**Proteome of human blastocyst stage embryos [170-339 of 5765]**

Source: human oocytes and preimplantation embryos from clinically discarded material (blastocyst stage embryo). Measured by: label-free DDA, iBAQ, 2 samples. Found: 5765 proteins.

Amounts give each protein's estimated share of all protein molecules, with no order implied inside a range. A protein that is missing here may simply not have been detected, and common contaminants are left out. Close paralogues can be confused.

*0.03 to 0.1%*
ABHD10 Palmitoyl-protein thioesterase ABHD10, mitochondrial
ACO2 Aconitate hydratase, mitochondrial
ACOT13 Acyl-coenzyme A thioesterase 13
ACTN4 Alpha-actinin-4
AHCY Adenosylhomocysteinase
AIFM1 Apoptosis-inducing factor 1, mitochondrial
AK4 Adenylate kinase 4, mitochondrial
AKR1A1 Aldo-keto reductase family 1 member A1
ALDH7A1 Alpha-aminoadipic semialdehyde dehydrogenase
ALDOA Fructose-bisphosphate aldolase A
AMN1 Protein AMN1 homolog
ANP32A Acidic leucine-rich nuclear phosphoprotein 32 family member A
ANXA7 Annexin A7
ARF5 ADP-ribosylation factor 5
ATAD3B ATPase family AAA domain-containing protein 3B
ATP5F1C ATP synthase F(1) complex subunit gamma, mitochondrial
ATP5IF1 ATPase inhibitor, mitochondrial
ATP5MK ATP synthase F(0) complex subunit k, mitochondrial
BOLA2 BolA-like protein 2
CANX Calnexin
CCNI2 Cyclin-I2
CCT3 T-complex protein 1 subunit gamma
CCT4 T-complex protein 1 subunit delta
CCT5 T-complex protein 1 subunit epsilon
CCT7 T-complex protein 1 subunit eta
CCT8 T-complex protein 1 subunit theta
CLTC Clathrin heavy chain 1
CYB5B Cytochrome b5 type B
CYCS Cytochrome c
DLD Dihydrolipoyl dehydrogenase, mitochondrial
DNMT1 DNA (cytosine-5)-methyltransferase 1
DSTN Destrin
ECHS1 Enoyl-CoA hydratase, mitochondrial
EEF1B2 Elongation factor 1-beta
EEF1D Elongation factor 1-delta
EEF1G Elongation factor 1-gamma
EPHX1 Epoxide hydrolase 1
ERH Enhancer of rudimentary homolog
ETFA Electron transfer flavoprotein subunit alpha, mitochondrial
ETFB Electron transfer flavoprotein subunit beta
FKBP1A Peptidyl-prolyl cis-trans isomerase FKBP1A
FKBP2 Peptidyl-prolyl cis-trans isomerase FKBP2
FMC1 Protein FMC1 homolog
G6PD Glucose-6-phosphate 1-dehydrogenase
GATD3 Glutamine amidotransferase-like class 1 domain-containing protein 3, mitochondrial
GDI1 Rab GDP dissociation inhibitor alpha
GLO1 Lactoylglutathione lyase
GNPDA2 Glucosamine-6-phosphate deaminase 2
GSN Gelsolin
GSTM3 Glutathione S-transferase Mu 3
H1-3 Histone H1.3
H1-5 Histone H1.5
HADH Hydroxyacyl-coenzyme A dehydrogenase, mitochondrial
HMGA1 High mobility group protein HMG-I/HMG-Y
HMGB3 High mobility group protein B3
HNRNPU Heterogeneous nuclear ribonucleoprotein U
HSD17B10 3-hydroxyacyl-CoA dehydrogenase type-2
HSPA1B/HSPA1A Heat shock 70 kDa protein 1B
HSPA4 Heat shock 70 kDa protein 4
HYOU1 Hypoxia up-regulated protein 1
IDH1 Isocitrate dehydrogenase [NADP] cytoplasmic
IGF2BP3 Insulin-like growth factor 2 mRNA-binding protein 3
IMPDH2 Inosine-5'-monophosphate dehydrogenase 2
JPT1 Jupiter microtubule associated homolog 1
KHDC3L KH domain-containing protein 3
KIAA0319L Dyslexia-associated protein KIAA0319-like protein
LSM2 U6 snRNA-associated Sm-like protein LSm2
LSM3 U6 snRNA-associated Sm-like protein LSm3
LSM5 U6 snRNA-associated Sm-like protein LSm5
MRPL12 Large ribosomal subunit protein bL12m
MYDGF Myeloid-derived growth factor
MYL6 Myosin light polypeptide 6
NAP1L1 Nucleosome assembly protein 1-like 1
NASP Nuclear autoantigenic sperm protein
NEDD8 Ubiquitin-like protein NEDD8
NME1 Nucleoside diphosphate kinase A
NUCKS1 Nuclear ubiquitous casein and cyclin-dependent kinase substrate 1
OGDH 2-oxoglutarate dehydrogenase complex component E1
OOSP4A Oocyte-secreted protein 4A
P4HB Protein disulfide-isomerase
PCBP1 Poly(rC)-binding protein 1
PCMT1 Protein-L-isoaspartate(D-aspartate) O-methyltransferase
PCNA Proliferating cell nuclear antigen
PDCL3 Phosducin-like protein 3
PHB1 Prohibitin 1
PHB2 Prohibitin-2
PLIN3 Perilipin-3
PNMA8A Paraneoplastic antigen-like protein 8A
POT1 Protection of telomeres protein 1
PPARD Peroxisome proliferator-activated receptor delta
PRDX2 Peroxiredoxin-2
PRDX5 Peroxiredoxin-5, mitochondrial
PRDX6 Peroxiredoxin-6
PRPF19 Pre-mRNA-processing factor 19
PTGES3 Prostaglandin E synthase 3
PTRHD1 Putative peptidyl-tRNA hydrolase PTRHD1
QDPR Dihydropteridine reductase
QSOX1 Sulfhydryl oxidase 1
RAB11FIP3 Rab11 family-interacting protein 3
RACK1 Small ribosomal subunit protein RACK1
RANBP1 Ran-specific GTPase-activating protein
RHOA Transforming protein RhoA
RNF2 E3 ubiquitin-protein ligase RING2
RPL10/RPL10L Large ribosomal subunit protein uL16
RPL10A Large ribosomal subunit protein uL1
RPL11 Large ribosomal subunit protein uL5
RPL13A/RPL13AP3 Large ribosomal subunit protein uL13
RPL15 Large ribosomal subunit protein eL15
RPL17 Large ribosomal subunit protein uL22
RPL18A Large ribosomal subunit protein eL20
RPL22 Large ribosomal subunit protein eL22
RPL23A Large ribosomal subunit protein uL23
RPL26 Large ribosomal subunit protein uL24
RPL27A Large ribosomal subunit protein uL15
RPL3 Large ribosomal subunit protein uL3
RPL31 Large ribosomal subunit protein eL31
RPL35 Large ribosomal subunit protein uL29
RPL35A Large ribosomal subunit protein eL33
RPL36 Large ribosomal subunit protein eL36
RPL5 Large ribosomal subunit protein uL18
RPL6 Large ribosomal subunit protein eL6
RPL7 Large ribosomal subunit protein uL30
RPL8 Large ribosomal subunit protein uL2
RPLP1 Large ribosomal subunit protein P1
RPS13 Small ribosomal subunit protein uS15
RPS15A Small ribosomal subunit protein uS8
RPS18 Small ribosomal subunit protein uS13
RPS19 Small ribosomal subunit protein eS19
RPS2 Small ribosomal subunit protein uS5
RPS26/RPS26P11 Small ribosomal subunit protein eS26
RPS27/RPS27L Small ribosomal subunit protein eS27
RPS3 Small ribosomal subunit protein uS3
RPS3A Small ribosomal subunit protein eS1
RPS4X Small ribosomal subunit protein eS4, X isoform
RPS6 Small ribosomal subunit protein eS6
SAMM50 Sorting and assembly machinery component 50 homolog
SERBP1 SERPINE1 mRNA-binding protein 1
SKP1 S-phase kinase-associated protein 1
SNRPD1 Small nuclear ribonucleoprotein Sm D1
SNRPD3 Small nuclear ribonucleoprotein Sm D3
ST13/ST13P4/ST13P5 Hsc70-interacting protein
STIP1 Stress-induced-phosphoprotein 1
STMN1 Stathmin
SUGT1 Protein SGT1 homolog
TAGLN2 Transgelin-2
TBC1D15 TBC1 domain family member 15
TBCA Tubulin-specific chaperone A
TCL1B T-cell leukemia/lymphoma protein 1B
TCP1 T-complex protein 1 subunit alpha
TKT Transketolase
TMSB10 Thymosin beta-10
TOMM22 Mitochondrial import receptor subunit TOM22 homolog
TOMM34 Mitochondrial import receptor subunit TOM34
TRAP1 Heat shock protein 75 kDa, mitochondrial
TRIM28 Transcription intermediary factor 1-beta
TSN Translin
TUBA4A Tubulin alpha-4A chain
TUBB Tubulin beta chain
TUBB4A Tubulin beta-4A chain
TUFM Elongation factor Tu, mitochondrial
TXN2 Thioredoxin, mitochondrial
UBE2L3/UBE2L5 Ubiquitin-conjugating enzyme E2 L3
UBE2N/UBE2NL Ubiquitin-conjugating enzyme E2 N
UCHL3 Ubiquitin carboxyl-terminal hydrolase isozyme L3
VCP Transitional endoplasmic reticulum ATPase
VDAC3 Non-selective voltage-gated ion channel VDAC3
WDR1 WD repeat-containing protein 1
WEE2 Wee1-like protein kinase 2
YWHAG 14-3-3 protein gamma
YWHAH 14-3-3 protein eta